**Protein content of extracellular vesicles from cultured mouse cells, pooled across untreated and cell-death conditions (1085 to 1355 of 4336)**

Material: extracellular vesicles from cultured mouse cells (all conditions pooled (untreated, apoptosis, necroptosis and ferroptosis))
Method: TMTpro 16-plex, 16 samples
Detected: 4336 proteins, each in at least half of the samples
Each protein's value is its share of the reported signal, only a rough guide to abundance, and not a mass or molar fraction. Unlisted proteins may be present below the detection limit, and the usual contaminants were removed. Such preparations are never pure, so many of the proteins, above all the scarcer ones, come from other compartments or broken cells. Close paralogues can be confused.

gene	accession	protein name	abundance (ppm)
Pbk	Q9JJ78	Lymphokine-activated killer T-cell-originated protein kinase	220
Ptges3	Q9R0Q7	Prostaglandin E synthase 3	220
Pip4k2c	Q91XU3	Phosphatidylinositol 5-phosphate 4-kinase type-2 gamma	220
Npc1	O35604	NPC intracellular cholesterol transporter 1	220
Cyb5r3	Q9DCN2	NADH-cytochrome b5 reductase 3	220
Fubp1	Q91WJ8	Far upstream element-binding protein 1	220
Slc7a5	Q9Z127	Large neutral amino acids transporter small subunit 1	220
Ctr9	Q62018	RNA polymerase-associated protein CTR9 homolog	220
Myg1	Q9JK81	MYG1 exonuclease	220
Prpf6	Q91YR7	Pre-mRNA-processing factor 6	220
Uhrf1	Q8VDF2	E3 ubiquitin-protein ligase UHRF1	220
Sncg	Q9Z0F7	Gamma-synuclein	220
Plaur	P35456	Urokinase plasminogen activator surface receptor	220
Ndfip1	Q8R0W6	NEDD4 family-interacting protein 1	220
Atp5f1a	Q03265	ATP synthase F(1) complex subunit alpha, mitochondrial	220
Cep55	Q8BT07	Centrosomal protein of 55 kDa	220
G3bp2	P97379	Ras GTPase-activating protein-binding protein 2	220
Fkbp1a	P26883	Peptidyl-prolyl cis-trans isomerase FKBP1A	220
Gulp1	Q8K2A1	PTB domain-containing engulfment adapter protein 1	220
Csnk1g3	Q8C4X2	Casein kinase I isoform gamma-3	220
Slc35b2	Q91ZN5	Adenosine 3'-phospho 5'-phosphosulfate transporter 1	220
Sec24c	G3X972	SEC24 homolog C, COPII coat complex component	220
Psma3	O70435	Proteasome subunit alpha type-3	220
Ap2s1	P62743	AP-2 complex subunit sigma	220
Eps8	Q08509	Epidermal growth factor receptor kinase substrate 8	210
Prelp	Q9JK53	Prolargin	210
Prrc2c	Q3TLH4	Protein PRRC2C	210
Snx18	Q91ZR2	Sorting nexin-18	210
Slc39a10	Q6P5F6	Zinc transporter ZIP10	210
Hook3	Q8BUK6	Protein Hook homolog 3	210
Rab23	P35288	Ras-related protein Rab-23	210
Glce	Q9EPS3	D-glucuronyl C5-epimerase	210
Triobp	Q99KW3	TRIO and F-actin-binding protein	210
Arpc3	Q9JM76	Actin-related protein 2/3 complex subunit 3	210
Tspan4	Q9DCK3	Tetraspanin-4	210
Ampd2	Q9DBT5	AMP deaminase 2	210
Arpc4	P59999	Actin-related protein 2/3 complex subunit 4	210
Usp14	Q9JMA1	Ubiquitin carboxyl-terminal hydrolase 14	210
Il1rap	Q61730	Interleukin-1 receptor accessory protein	210
Top3b	Q9Z321	DNA topoisomerase 3-beta-1	210
Usp15	Q8R5H1	Ubiquitin carboxyl-terminal hydrolase 15	210
Ogt	Q8CGY8	UDP-N-acetylglucosamine--peptide N-acetylglucosaminyltransferase 110 kDa subunit	210
Ppa1	Q9D819	Inorganic pyrophosphatase	210
Slc38a1	Q8K2P7	Sodium-coupled neutral amino acid symporter 1	210
Ankrd17	Q99NH0	Ankyrin repeat domain-containing protein 17	210
Etfa	Q99LC5	Electron transfer flavoprotein subunit alpha, mitochondrial	210
Cdk6	Q64261	Cyclin-dependent kinase 6	210
Patl1	Q3TC46	Protein PAT1 homolog 1	210
Ktn1	Q61595	Kinectin	210
Wdr11	Q8K1X1	WD repeat-containing protein 11	210
Unc5b	Q8K1S3	Netrin receptor UNC5B	210
Nherf1	P70441	Na(+)/H(+) exchange regulatory cofactor NHE-RF1	210
Cyrib	Q921M7	CYFIP-related Rac1 interactor B	210
Elob	P62869	Elongin-B	210
Stk3	Q9JI10	Serine/threonine-protein kinase 3	210
Prkab1	Q9R078	5'-AMP-activated protein kinase subunit beta-1	210
Golga7	Q91W53	Golgin subfamily A member 7	210
Sbds	P70122	Ribosome maturation protein SBDS	210
Sec23b	Q9D662	Protein transport protein Sec23B	210
Ercc6l	Q8BHK9	DNA excision repair protein ERCC-6-like	210
Vti1b	O88384	Vesicle transport through interaction with t-SNAREs homolog 1B	210
Ncoa4	Q5U4H9	Nuclear receptor coactivator 4	210
Stat1	P42225	Signal transducer and activator of transcription 1	210
Sae1	Q9R1T2	SUMO-activating enzyme subunit 1	210
Ttf2	Q5NC05	Transcription termination factor 2	200
Atm	Q62388	Serine-protein kinase ATM	200
Srek1	Q8BZX4	Splicing regulatory glutamine/lysine-rich protein 1	200
Mad2l1	Q9Z1B5	Mitotic spindle assembly checkpoint protein MAD2A	200
Atp2a2	O55143	Sarcoplasmic/endoplasmic reticulum calcium ATPase 2	200
Cttn	Q60598	Src substrate cortactin	200
Rap1a	P62835	Ras-related protein Rap-1A	200
Mat2b	Q99LB6	Methionine adenosyltransferase 2 subunit beta	200
Anapc5	Q8BTZ4	Anaphase-promoting complex subunit 5	200
Eif4g3	Q80XI3	Eukaryotic translation initiation factor 4 gamma 3	200
Eif3g	Q9Z1D1	Eukaryotic translation initiation factor 3 subunit G	200
Pura	P42669	Transcriptional activator protein Pur-alpha	200
Rfc2	Q9WUK4	Replication factor C subunit 2	200
Sec24d	Q6NXL1	SEC24 homolog D, COPII coat complex component	200
Gng5	Q80SZ7	Guanine nucleotide-binding protein G(I)/G(S)/G(O) subunit gamma-5	200
Gnl1	P36916	Guanine nucleotide-binding protein-like 1	200
Tmed7	D3YZZ5	Transmembrane emp24 domain-containing protein 7	200
Snx6	Q6P8X1	Sorting nexin-6	200
Arl1	P61211	ADP-ribosylation factor-like protein 1	200
Ppid	Q9CR16	Peptidyl-prolyl cis-trans isomerase D	200
Metap2	O08663	Methionine aminopeptidase 2	200
Aqp1	Q02013	Aquaporin-1	200
Cpsf7	Q8BTV2	Cleavage and polyadenylation specificity factor subunit 7	200
Gemin4	Q6P6L6	Gem (Nuclear organelle) associated protein 4	200
Lrrfip1	Q3UZ39	Leucine-rich repeat flightless-interacting protein 1	200
Tmem176b	Q9R1Q6	Transmembrane protein 176B	200
Ccar2	Q8VDP4	Cell cycle and apoptosis regulator protein 2	200
Pvr	Q8K094	Poliovirus receptor	200
Capns1	O88456	Calpain small subunit 1	200
Sltm	Q8CH25	SAFB-like transcription modulator	200
Prpf38b	Q80SY5	Pre-mRNA-splicing factor 38B	200
Anln	Q8K298	Anillin	200
Sf3a1	Q8K4Z5	Splicing factor 3A subunit 1	200
Smad2	Q62432	Mothers against decapentaplegic homolog 2	200
Csk	P41241	Tyrosine-protein kinase CSK	200
Psma7	Q9Z2U0	Proteasome subunit alpha type-7	200
Sypl1	O09117	Synaptophysin-like protein 1	200
Rpl37	Q9D823	Large ribosomal subunit protein eL37	200
Osbp	Q3B7Z2	Oxysterol-binding protein 1	190
Map1s	Q8C052	Microtubule-associated protein 1S	190
Ampd3	O08739	AMP deaminase 3	190
Usp4	P35123	Ubiquitin carboxyl-terminal hydrolase 4	190
Cog4	Q8R1U1	Conserved oligomeric Golgi complex subunit 4	190
Lims1	Q99JW4	LIM and senescent cell antigen-like-containing domain protein 1	190
Sh3pxd2b	A2AAY5	SH3 and PX domain-containing protein 2B	190
Arf5	P84084	ADP-ribosylation factor 5	190
Nampt	Q99KQ4	Nicotinamide phosphoribosyltransferase	190
Dab2	P98078	Disabled homolog 2	190
Dhx30	Q99PU8	ATP-dependent RNA helicase DHX30	190
Aak1	Q3UHJ0	AP2-associated protein kinase 1	190
Rab21	P35282	Ras-related protein Rab-21	190
Ak1	Q9R0Y5	Adenylate kinase isoenzyme 1	190
Lpl	P11152	Lipoprotein lipase	190
Fubp3	Q3TIX6	Far upstream element (FUSE) binding protein 3	190
Stam	P70297	Signal transducing adapter molecule 1	190
Hspbp1	Q99P31	Hsp70-binding protein 1	190
Ap1m1	P35585	AP-1 complex subunit mu-1	190
Mvb12a	Q78HU3	Multivesicular body subunit 12A	190
Cul1	Q9WTX6	Cullin-1	190
Rpl38	Q9JJI8	Large ribosomal subunit protein eL38	190
Ppp3ca	P63328	Protein phosphatase 3 catalytic subunit alpha	190
Clcn6	O35454	H(+)/Cl(-) exchange transporter 6	190
Rnf13	O54965	E3 ubiquitin-protein ligase RNF13	190
Eri1	Q7TMF2	3'-5' exoribonuclease 1	190
Tmem59	Q9QY73	Transmembrane protein 59	190
Gclm	O09172	Glutamate--cysteine ligase regulatory subunit	190
Mapk3	Q63844	Mitogen-activated protein kinase 3	190
Acin1	Q9JIX8	Apoptotic chromatin condensation inducer in the nucleus	190
Scpep1	Q920A5	Retinoid-inducible serine carboxypeptidase	190
Prkar2a	P12367	cAMP-dependent protein kinase type II-alpha regulatory subunit	190
Gsk3b	Q9WV60	Glycogen synthase kinase-3 beta	190
Eif3h	Q91WK2	Eukaryotic translation initiation factor 3 subunit H	190
Pdia6	Q922R8	Protein disulfide-isomerase A6	190
Cycs	P62897	Cytochrome c, somatic	190
Acot7	Q91V12	Cytosolic acyl coenzyme A thioester hydrolase	190
Pold1	P52431	DNA polymerase delta catalytic subunit	190
Blmh	Q8R016	Bleomycin hydrolase	190
Ppp2r5e	Q61151	Serine/threonine-protein phosphatase 2A 56 kDa regulatory subunit epsilon isoform	190
Psma6	Q9QUM9	Proteasome subunit alpha type-6	190
Ddx20	Q9JJY4	Probable ATP-dependent RNA helicase DDX20	190
Slc30a1	Q60738	Proton-coupled zinc antiporter SLC30A1	190
Hnrnpd	Q60668	Heterogeneous nuclear ribonucleoprotein D0	190
Rab32	Q9CZE3	Ras-related protein Rab-32	190
Psmb7	P70195	Proteasome subunit beta type-7	190
Ephb4	P54761	Ephrin type-B receptor 4	190
Map2k2	Q63932	Dual specificity mitogen-activated protein kinase kinase 2	190
Stmn1	P54227	Stathmin	190
Znf622	Q91VY9	Cytoplasmic 60S subunit biogenesis factor ZNF622	190
Lap3	Q9CPY7	Cytosol aminopeptidase	190
Psme4	Q5SSW2	Proteasome activator complex subunit 4	180
Atp6v1h	Q8BVE3	V-type proton ATPase subunit H	180
Tuba1a/Tuba3a	P68369	Tubulin alpha-1A chain	180
Qsox2	Q3TMX7	Sulfhydryl oxidase 2	180
Cog5	Q8C0L8	Conserved oligomeric Golgi complex subunit 5	180
Itm2c	Q91VK4	Integral membrane protein 2C	180
Raet1d/Raet1b/Raet1a	Q9JI58	Retinoic acid early-inducible protein 1-delta	180
Clcn5	Q9WVD4	H(+)/Cl(-) exchange transporter 5	180
Gtf2i	Q9ESZ8	General transcription factor II-I	180
Srsf9	Q9D0B0	Serine/arginine-rich splicing factor 9	180
Naca	P70670	Nascent polypeptide-associated complex subunit alpha, muscle-specific form	180
Snrpd3	P62320	Small nuclear ribonucleoprotein Sm D3	180
Hspa1a/Hspa1b	Q61696	Heat shock 70 kDa protein 1A	180
Fam3c	Q91VU0	Protein FAM3C	180
Tgfbi	P82198	Transforming growth factor-beta-induced protein ig-h3	180
Stx4	P70452	Syntaxin-4	180
Arhgef1	Q61210	Rho guanine nucleotide exchange factor 1	180
Prdx2	Q61171	Peroxiredoxin-2	180
Vps26a	P40336	Vacuolar protein sorting-associated protein 26A	180
Ube2m	P61082	NEDD8-conjugating enzyme Ubc12	180
Wdr47	Q8CGF6	WD repeat-containing protein 47	180
Eps15l1	Q60902	Epidermal growth factor receptor substrate 15-like 1	180
Akr1c13	Q8VC28	Aldo-keto reductase family 1 member C13	180
Ube4b	Q9ES00	Ubiquitin conjugation factor E4 B	180
Srsf2	Q62093	Serine/arginine-rich splicing factor 2	180
Oga	Q9EQQ9	Protein O-GlcNAcase	180
Psmg1	Q9JK23	Proteasome assembly chaperone 1	180
Naa16	Q9DBB4	N-alpha-acetyltransferase 16, NatA auxiliary subunit	180
Dbi	P31786	Acyl-CoA-binding protein	180
Hp1bp3	Q3TEA8	Heterochromatin protein 1-binding protein 3	180
Lrrc47	Q505F5	Leucine-rich repeat-containing protein 47	180
Acss2	Q9QXG4	Acetyl-coenzyme A synthetase, cytoplasmic	180
Adsl	P54822	Adenylosuccinate lyase	180
Clasp2	Q8BRT1	CLIP-associating protein 2	180
Lyar	Q08288	Cell growth-regulating nucleolar protein	180
Sh3glb1	Q9JK48	Endophilin-B1	180
Cdc27	A2A6Q5	Cell division cycle protein 27 homolog	180
Gar1	Q9CY66	H/ACA ribonucleoprotein complex subunit 1	180
Ago2	Q8CJG0	Protein argonaute-2	180
Uba2	Q9Z1F9	SUMO-activating enzyme subunit 2	180
Slc7a6	Q8BGK6	Y+L amino acid transporter 2	180
Cnbp	P53996	CCHC-type zinc finger nucleic acid binding protein	180
Tomm70	Q9CZW5	Mitochondrial import receptor subunit TOM70	180
Pdlim2	Q8R1G6	PDZ and LIM domain protein 2	180
Efr3a	Q8BG67	Protein EFR3 homolog A	180
Prpsap2	Q8R574	Phosphoribosyl pyrophosphate synthase-associated protein 2	180
Myo7a	P97479	Unconventional myosin-VIIa	180
Vps37c	Q8R105	Vacuolar protein sorting-associated protein 37C	180
Dctn2	Q99KJ8	Dynactin subunit 2	180
Ubtd1	Q91WB7	Ubiquitin domain-containing protein 1	180
Ifitm2	Q99J93	Interferon-induced transmembrane protein 2	180
Ciapin1	Q8WTY4	Anamorsin	180
Nup205	A0A0J9YUD5	Nucleoporin 205	180
Zc3h15	Q3TIV5	Zinc finger CCCH domain-containing protein 15	180
Mroh1	E0CZ22	Maestro heat-like repeat-containing protein family member 1	180
Uxs1	Q91XL3	UDP-glucuronic acid decarboxylase 1	170
Nob1	Q8BW10	RNA-binding protein NOB1	170
Idh2	P54071	Isocitrate dehydrogenase [NADP], mitochondrial	170
Twf1	Q91YR1	Twinfilin-1	170
Capn7	Q9R1S8	Calpain-7	170
Etf1	Q8BWY3	Eukaryotic peptide chain release factor subunit 1	170
Rabgef1	Q9JM13	Rab5 GDP/GTP exchange factor	170
Lrrc40	Q9CRC8	Leucine-rich repeat-containing protein 40	170
Kpna3	O35344	Importin subunit alpha-4	170
Gnl3	Q8CI11	Guanine nucleotide-binding protein-like 3	170
Ywhab	Q9CQV8	14-3-3 protein beta/alpha	170
Rps6ka1	P18653	Ribosomal protein S6 kinase alpha-1	170
Tbc1d15	Q9CXF4	TBC1 domain family member 15	170
Safb	D3YXK2	Scaffold attachment factor B1	170
Eif2b1	Q99LC8	Translation initiation factor eIF2B subunit alpha	170
Fryl	F8VQ05	FRY like transcription coactivator	170
Rpn1	Q91YQ5	Dolichyl-diphosphooligosaccharide--protein glycosyltransferase subunit 1	170
Wdr91	Q7TMQ7	WD repeat-containing protein 91	170
Glt8d1	Q6NSU3	Glycosyltransferase 8 domain-containing protein 1	170
Prpf31	Q8CCF0	U4/U6 small nuclear ribonucleoprotein Prp31	170
Wdr5	P61965	WD repeat-containing protein 5	170
Pde4dip	Q80YT7	Myomegalin	170
Sec13	Q9D1M0	Protein SEC13 homolog	170
Ncdn	Q9Z0E0	Neurochondrin	170
Sdf4	Q61112	45 kDa calcium-binding protein	170
Pcolce	Q61398	Procollagen C-endopeptidase enhancer 1	170
Arf4	P61750	ADP-ribosylation factor 4	170
Ewsr1	Q61545	RNA-binding protein EWS	170
S100a13	P97352	Protein S100-A13	170
Prdx5	P99029	Peroxiredoxin-5, mitochondrial	170
Sugt1	Q9CX34	Protein SGT1 homolog	170
Eno3	P21550	Beta-enolase	170
Uchl3/Uchl4	Q9JKB1	Ubiquitin carboxyl-terminal hydrolase isozyme L3	170
Ilf2	Q9CXY6	Interleukin enhancer-binding factor 2	170
Prp4k	Q61136	Serine/threonine-protein kinase PRP4 homolog	170
Riox2	Q8CD15	Ribosomal oxygenase 2	170
Arpc5	Q9CPW4	Actin-related protein 2/3 complex subunit 5	170
Calu	O35887	Calumenin	170
G3bp1	P97855	Ras GTPase-activating protein-binding protein 1	170
Ptk2	P34152	Focal adhesion kinase 1	170
Wasf2	Q8BH43	Actin-binding protein WASF2	170
Tfg	Q9Z1A1	TFG protein	170
Otud7b	B2RUR8	OTU domain-containing protein 7B	170
Nolc1	E9Q5C9	Nucleolar and coiled-body phosphoprotein 1	170
Luc7l	Q9CYI4	Putative RNA-binding protein Luc7-like 1	170
Dip2a	Q8BWT5	Disco-interacting protein 2 homolog A	170
Tbc1d10b	Q8BHL3	TBC1 domain family member 10B	170
Col18a1	P39061	Collagen alpha-1(XVIII) chain	170
Setd3	Q91WC0	Actin-histidine N-methyltransferase	170
Cog3	Q8CI04	Conserved oligomeric Golgi complex subunit 3	170
Tars3	Q8BLY2	Threonine--tRNA ligase 2, cytoplasmic	170
Plaa	P27612	Phospholipase A-2-activating protein	170
Nme1	P15532	Nucleoside diphosphate kinase A	170
Pik3r1	P26450	Phosphatidylinositol 3-kinase regulatory subunit alpha	170
Celf2	Q9Z0H4	CUGBP Elav-like family member 2	170
Clip1	Q922J3	CAP-Gly domain-containing linker protein 1	170
Rab3gap2	Q8BMG7	Rab3 GTPase-activating protein non-catalytic subunit	170
Pip5k1c	O70161	Phosphatidylinositol 4-phosphate 5-kinase type-1 gamma	170
Coro1c	Q9WUM4	Coronin-1C	170
Plcd1	Q8R3B1	1-phosphatidylinositol 4,5-bisphosphate phosphodiesterase delta-1	170
Naa11	Q3UX61	N-alpha-acetyltransferase 11	170
Pacsin3	Q99JB8	Protein kinase C and casein kinase II substrate protein 3	160
Rfc5	Q9D0F6	Replication factor C subunit 5	160